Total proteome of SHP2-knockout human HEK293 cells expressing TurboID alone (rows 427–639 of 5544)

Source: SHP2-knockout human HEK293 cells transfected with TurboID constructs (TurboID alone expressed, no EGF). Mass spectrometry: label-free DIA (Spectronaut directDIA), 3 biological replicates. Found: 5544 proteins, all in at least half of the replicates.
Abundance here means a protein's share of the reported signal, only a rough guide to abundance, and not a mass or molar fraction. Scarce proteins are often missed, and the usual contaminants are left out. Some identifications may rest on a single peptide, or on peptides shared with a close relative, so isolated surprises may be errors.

427. RANGAP1 – Ran GTPase-activating protein 1 [0.054%]
428. SPTAN1 – Spectrin alpha chain, non-erythrocytic 1 [0.054%]
429. CAD – Multifunctional protein CAD [0.054%]
430. HDLBP – \High density lipoprotein binding protein (Vigilin), isoform CRA_a\ [0.054%]
431. DARS1 – Aspartate--tRNA ligase, cytoplasmic [0.054%]
432. XPO1 – Exportin-1 [0.053%]
433. PTPN11 – Tyrosine-protein phosphatase non-receptor type 11 [0.053%]
434. THRAP3 – Thyroid hormone receptor-associated protein 3 [0.053%]
435. CYC1 – Cytochrome c1, heme protein, mitochondrial [0.053%]
436. PSMD3 – 26S proteasome non-ATPase regulatory subunit 3 [0.052%]
437. HSD17B4 – Peroxisomal multifunctional enzyme type 2 [0.052%]
438. NAP1L4 – Nucleosome assembly protein 1-like 4 [0.052%]
439. HNRNPA0 – Heterogeneous nuclear ribonucleoprotein A0 [0.052%]
440. RCC2 – Protein RCC2 [0.052%]
441. U2AF2 – Splicing factor U2AF 65 kDa subunit [0.052%]
442. F11R – Junctional adhesion molecule A [0.052%]
443. RPS24 – Small ribosomal subunit protein eS24 [0.052%]
444. SRSF3 – Serine/arginine-rich splicing factor 3 [0.052%]
445. ACOT7 – Cytosolic acyl coenzyme A thioester hydrolase [0.052%]
446. RBM8A – RNA-binding protein 8A [0.052%]
447. RTCB – RNA-splicing ligase RtcB homolog [0.052%]
448. TUBA1C – Tubulin alpha-1C chain [0.052%]
449. ACADVL – Very long-chain specific acyl-CoA dehydrogenase, mitochondrial [0.052%]
450. RPS29 – Small ribosomal subunit protein uS14 [0.052%]
451. ATAD3A – ATPase family AAA domain-containing protein 3A [0.051%]
452. EIF3A – Eukaryotic translation initiation factor 3 subunit A [0.051%]
453. DDB1 – DNA damage-binding protein 1 [0.051%]
454. MCM6 – DNA replication licensing factor MCM6 [0.051%]
455. SSR4 – Translocon-associated protein subunit delta [0.051%]
456. DHX15 – ATP-dependent RNA helicase DHX15 [0.051%]
457. VDAC3 – Non-selective voltage-gated ion channel VDAC3 [0.051%]
458. ECI1 – Enoyl-CoA delta isomerase 1, mitochondrial [0.051%]
459. CLIC4 – Chloride intracellular channel protein 4 [0.051%]
460. KTN1 – Kinectin [0.051%]
461. PSMA1 – Proteasome subunit alpha type-1 [0.051%]
462. RAP1B – Ras-related protein Rap-1b [0.051%]
463. SARNP – SAP domain-containing ribonucleoprotein [0.05%]
464. ESD – S-formylglutathione hydrolase [0.05%]
465. MACROD1 – ADP-ribose glycohydrolase MACROD1 [0.05%]
466. FKBP3 – Peptidyl-prolyl cis-trans isomerase FKBP3 [0.05%]
467. PPP1CB – Serine/threonine-protein phosphatase PP1-beta catalytic subunit [0.049%]
468. BCLAF1 – Bcl-2-associated transcription factor 1 [0.049%]
469. EEF1A2 – Elongation factor 1-alpha 2 [0.049%]
470. EIF5B – Eukaryotic translation initiation factor 5B [0.049%]
471. MT-CO2 – Cytochrome c oxidase subunit 2 [0.049%]
472. TUBB6 – Tubulin beta-6 chain [0.049%]
473. EIF3J – Eukaryotic translation initiation factor 3 subunit J [0.049%]
474. RBMX – RNA-binding motif protein, X chromosome [0.049%]
475. EZR – Ezrin [0.049%]
476. HSD17B12 – Very-long-chain 3-oxoacyl-CoA reductase [0.049%]
477. U2AF1 – Splicing factor U2AF 35 kDa subunit [0.049%]
478. PGAM5 – Serine/threonine-protein phosphatase PGAM5, mitochondrial [0.049%]
479. SF3A3 – Splicing factor 3A subunit 3 [0.049%]
480. SF3B1 – Splicing factor 3B subunit 1 [0.048%]
481. RAB1A – Ras-related protein Rab-1A [0.048%]
482. HIBADH – 3-hydroxyisobutyrate dehydrogenase, mitochondrial [0.048%]
483. PIN4 – Peptidyl-prolyl cis-trans isomerase NIMA-interacting 4 [0.048%]
484. EIF3B – Eukaryotic translation initiation factor 3 subunit B [0.048%]
485. SEC13 – Protein SEC13 homolog [0.048%]
486. CLPP – ATP-dependent Clp protease proteolytic subunit, mitochondrial [0.048%]
487. CACYBP – Calcyclin-binding protein [0.048%]
488. SNU13 – NHP2-like protein 1 [0.048%]
489. CSTB – Cystatin-B [0.048%]
490. HMGB3 – High mobility group protein B3 [0.048%]
491. RBM14 – RNA-binding protein 14 [0.048%]
492. RBBP4 – Histone-binding protein RBBP4 [0.047%]
493. SLIRP – SRA stem-loop-interacting RNA-binding protein, mitochondrial [0.047%]
494. FUBP3 – Far upstream element-binding protein 3 [0.047%]
495. MYH9 – Myosin-9 [0.047%]
496. PTMA – Prothymosin alpha [0.047%]
497. SMC4 – Structural maintenance of chromosomes protein 4 [0.047%]
498. DLST – Dihydrolipoyllysine-residue succinyltransferase component of 2-oxoglutarate dehydrogenase complex, mitochondrial [0.047%]
499. NDUFA8 – NADH dehydrogenase [ubiquinone] 1 alpha subcomplex subunit 8 [0.047%]
500. SRRT – Serrate RNA effector molecule homolog [0.047%]
501. TARDBP – TAR DNA-binding protein 43 [0.047%]
502. EIF2S2 – Eukaryotic translation initiation factor 2 subunit 2 [0.047%]
503. HSPA4 – Heat shock 70 kDa protein 4 [0.047%]
504. PCYOX1 – Prenylcysteine oxidase 1 [0.047%]
505. RSL1D1 – Ribosomal L1 domain-containing protein 1 [0.047%]
506. ACP1 – Low molecular weight phosphotyrosine protein phosphatase [0.046%]
507. FBL – rRNA 2'-O-methyltransferase fibrillarin [0.046%]
508. PSMC2 – 26S proteasome regulatory subunit 7 [0.046%]
509. ANP32B – Acidic leucine-rich nuclear phosphoprotein 32 family member B [0.046%]
510. CHCHD3 – MICOS complex subunit MIC19 [0.046%]
511. RBM3 – RNA-binding protein 3 [0.046%]
512. NUP133 – Nuclear pore complex protein Nup133 [0.046%]
513. MARS1 – Methionine--tRNA ligase, cytoplasmic [0.046%]
514. SLC25A11 – Mitochondrial 2-oxoglutarate/malate carrier protein [0.046%]
515. SUCLA2 – Succinate--CoA ligase [ADP-forming] subunit beta, mitochondrial [0.046%]
516. OXCT1 – Succinyl-CoA:3-ketoacid coenzyme A transferase 1, mitochondrial [0.046%]
517. API5 – Apoptosis inhibitor 5 [0.046%]
518. RANBP2 – E3 SUMO-protein ligase RanBP2 [0.046%]
519. RAB2A – Ras-related protein Rab-2A [0.046%]
520. CAPZA1 – F-actin-capping protein subunit alpha-1 [0.045%]
521. PSMD2 – 26S proteasome non-ATPase regulatory subunit 2 [0.045%]
522. B4DLN1 – \cDNA FLJ60124, highly similar to Mitochondrial dicarboxylate carrier\ [0.045%]
523. TAF15 – TATA-binding protein-associated factor 2N [0.045%]
524. MYBBP1A – Myb-binding protein 1A [0.045%]
525. SEC61B – Protein transport protein Sec61 subunit beta [0.045%]
526. ACTN4 – Alpha-actinin-4 [0.045%]
527. EIF4H – Eukaryotic translation initiation factor 4H [0.045%]
528. PSMA2 – Proteasome subunit alpha type-2 [0.045%]
529. LUC7L3 – Luc7-like protein 3 [0.045%]
530. APOO – MICOS complex subunit MIC26 [0.045%]
531. HNRNPC – Heterogeneous nuclear ribonucleoproteins C1/C2 [0.045%]
532. CCAR2 – Cell cycle and apoptosis regulator protein 2 [0.045%]
533. KPNA2 – Importin subunit alpha-1 [0.045%]
534. RAB1B – Ras-related protein Rab-1B [0.045%]
535. TNPO1 – Transportin-1 [0.045%]
536. NDUFB10 – NADH dehydrogenase [ubiquinone] 1 beta subcomplex subunit 10 [0.045%]
537. FH – Fumarate hydratase, mitochondrial [0.045%]
538. PPM1G – Protein phosphatase 1G [0.045%]
539. PPP2CA – Serine/threonine-protein phosphatase 2A catalytic subunit alpha isoform [0.045%]
540. PSMB7 – Proteasome subunit beta type-7 [0.044%]
541. DSTN – Destrin [0.044%]
542. IMPDH2 – Inosine-5'-monophosphate dehydrogenase 2 [0.044%]
543. APEX1 – DNA repair nuclease/redox regulator APEX1 [0.044%]
544. SRP9 – Signal recognition particle 9 kDa protein [0.044%]
545. SMS – Spermine synthase [0.044%]
546. MAT2A – S-adenosylmethionine synthase isoform type-2 [0.044%]
547. SRP14 – Signal recognition particle 14 kDa protein [0.044%]
548. TMEM109 – Voltage-gated monoatomic cation channel TMEM109 [0.044%]
549. EIF3L – Eukaryotic translation initiation factor 3 subunit L [0.044%]
550. UQCRFS1 – Cytochrome b-c1 complex subunit Rieske, mitochondrial [0.044%]
551. HYOU1 – Hypoxia up-regulated protein 1 [0.044%]
552. EIF3E – Eukaryotic translation initiation factor 3 subunit E [0.044%]
553. PSMD14 – 26S proteasome non-ATPase regulatory subunit 14 [0.044%]
554. EIF2S1 – Eukaryotic translation initiation factor 2 subunit 1 [0.044%]
555. UBE2V1 – Ubiquitin-conjugating enzyme E2 variant 1 [0.044%]
556. COX6C – Cytochrome c oxidase subunit 6C [0.044%]
557. TCOF1 – Treacle protein [0.044%]
558. PSMA7 – Proteasome subunit alpha type-7 [0.044%]
559. TMED10 – Transmembrane emp24 domain-containing protein 10 [0.044%]
560. PPP1CC – Serine/threonine-protein phosphatase PP1-gamma catalytic subunit [0.044%]
561. ATP6V1A – V-type proton ATPase catalytic subunit A [0.044%]
562. IDH3B – Isocitrate dehydrogenase [NAD] subunit beta, mitochondrial [0.044%]
563. TOMM70 – Mitochondrial import receptor subunit TOM70 [0.044%]
564. ACTL6A – Actin-like protein 6A [0.044%]
565. DYNC1H1 – Cytoplasmic dynein 1 heavy chain 1 [0.043%]
566. SF3A1 – Splicing factor 3A subunit 1 [0.043%]
567. PAFAH1B3 – Platelet-activating factor acetylhydrolase IB subunit alpha1 [0.043%]
568. DUT – Deoxyuridine 5'-triphosphate nucleotidohydrolase, mitochondrial [0.043%]
569. TARS1 – Threonine--tRNA ligase 1, cytoplasmic [0.043%]
570. DDX23 – Probable ATP-dependent RNA helicase DDX23 [0.043%]
571. SEC22B – Vesicle-trafficking protein SEC22b [0.043%]
572. IDH3G – Isocitrate dehydrogenase [NAD] subunit gamma, mitochondrial [0.043%]
573. PSMB4 – Proteasome subunit beta type-4 [0.043%]
574. RPA1 – Replication protein A 70 kDa DNA-binding subunit [0.043%]
575. SRPRB – Signal recognition particle receptor subunit beta [0.043%]
576. HP1BP3 – Heterochromatin protein 1-binding protein 3 [0.043%]
577. PDCD5 – Programmed cell death protein 5 [0.043%]
578. ABCF1 – ATP-binding cassette sub-family F member 1 [0.043%]
579. CYCS – Cytochrome c [0.043%]
580. RAC1 – Ras-related C3 botulinum toxin substrate 1 [0.043%]
581. HDAC2 – Histone deacetylase 2 [0.042%]
582. EIF6 – Eukaryotic translation initiation factor 6 [0.042%]
583. NAP1L1 – Nucleosome assembly protein 1-like 1 [0.042%]
584. TSFM – Elongation factor Ts, mitochondrial [0.042%]
585. PSMD8 – 26S proteasome non-ATPase regulatory subunit 8 [0.042%]
586. PRPS1 – Ribose-phosphate pyrophosphokinase 1 [0.042%]
587. MOB4 – MOB-like protein phocein [0.042%]
588. ITGB1 – Integrin beta-1 [0.042%]
589. EIF3G – Eukaryotic translation initiation factor 3 subunit G [0.042%]
590. UBE2I – SUMO-conjugating enzyme [0.042%]
591. CNP – 2',3'-cyclic-nucleotide 3'-phosphodiesterase [0.042%]
592. FLNB – Filamin-B [0.042%]
593. RAB7A – Ras-related protein Rab-7a [0.042%]
594. DNAJC8 – DnaJ homolog subfamily C member 8 [0.042%]
595. ATIC – Bifunctional purine biosynthesis protein ATIC [0.042%]
596. PNP – Purine nucleoside phosphorylase [0.042%]
597. RPL36A – Large ribosomal subunit protein eL42 [0.042%]
598. IQGAP1 – Ras GTPase-activating-like protein IQGAP1 [0.042%]
599. RPLP2 – Large ribosomal subunit protein P2 [0.041%]
600. SNRPB2 – U2 small nuclear ribonucleoprotein B'' [0.041%]
601. DDOST – Dolichyl-diphosphooligosaccharide--protein glycosyltransferase 48 kDa subunit [0.041%]
602. TBCA – Tubulin-specific chaperone A [0.041%]
603. SSBP1 – Single-stranded DNA-binding protein, mitochondrial [0.041%]
604. PABPC4 – Polyadenylate-binding protein 4 [0.041%]
605. HSPH1 – Heat shock protein 105 kDa [0.041%]
606. DDX50 – ATP-dependent RNA helicase DDX50 [0.041%]
607. HLA-B – HLA class I histocompatibility antigen, B alpha chain [0.041%]
608. SEC61A2 – Protein transport protein Sec61 subunit alpha isoform 2 [0.041%]
609. PSMD12 – 26S proteasome non-ATPase regulatory subunit 12 [0.041%]
610. ACTN1 – Alpha-actinin-1 [0.041%]
611. PSMA4 – Proteasome subunit alpha type-4 [0.041%]
612. DNAJB11 – DnaJ homolog subfamily B member 11 [0.041%]
613. ATP6V1B2 – V-type proton ATPase subunit B, brain isoform [0.041%]
614. STT3A – Dolichyl-diphosphooligosaccharide--protein glycosyltransferase subunit STT3A [0.041%]
615. VAPB – Vesicle-associated membrane protein-associated protein B/C [0.041%]
616. SLC16A1 – Monocarboxylate transporter 1 [0.041%]
617. TPD52L2 – Tumor protein D54 [0.041%]
618. CKAP5 – Cytoskeleton-associated protein 5 [0.041%]
619. SH3BGRL – Adapter SH3BGRL [0.041%]
620. G3BP2 – Ras GTPase-activating protein-binding protein 2 [0.041%]
621. NOP56 – Nucleolar protein 56 [0.04%]
622. NUP155 – Nuclear pore complex protein Nup155 [0.04%]
623. PSMA5 – Proteasome subunit alpha type-5 [0.04%]
624. SDHB – Succinate dehydrogenase [ubiquinone] iron-sulfur subunit, mitochondrial [0.04%]
625. SRSF6 – Serine/arginine-rich splicing factor 6 [0.04%]
626. PSMC5 – 26S proteasome regulatory subunit 8 [0.04%]
627. RPA2 – Replication protein A 32 kDa subunit [0.04%]
628. ATP5F1E/ATP5F1EP2 – ATP synthase F(1) complex subunit epsilon, mitochondrial [0.04%]
629. ATXN2L – Ataxin-2-like protein [0.04%]
630. RPS21 – Small ribosomal subunit protein eS21 [0.04%]
631. FAM162A – Protein FAM162A [0.04%]
632. PFDN2 – Prefoldin subunit 2 [0.04%]
633. DECR1 – 2,4-dienoyl-CoA reductase [(3E)-enoyl-CoA-producing], mitochondrial [0.039%]
634. MRPS18B – Small ribosomal subunit protein mS40 [0.039%]
635. SLC25A10 – Mitochondrial dicarboxylate carrier [0.039%]
636. GLO1 – Lactoylglutathione lyase [0.039%]
637. PAICS – Bifunctional phosphoribosylaminoimidazole carboxylase/phosphoribosylaminoimidazole succinocarboxamide synthetase [0.039%]
638. CTSD – Cathepsin D [0.039%]
639. ACTR1A – Alpha-centractin [0.039%]